**txnrd2.2 thioredoxin-disulfide reductase (NADPH), Danio rerio**

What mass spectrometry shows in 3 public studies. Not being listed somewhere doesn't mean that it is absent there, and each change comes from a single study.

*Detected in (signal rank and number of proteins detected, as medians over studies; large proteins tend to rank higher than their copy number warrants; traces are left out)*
- gastrointestinal tract; rank 570 of 1700 (1 study)
- sperm; rank 3200 of 4700 (1 study)
- PAC2 cells; rank 3700 of 6400 (1 study)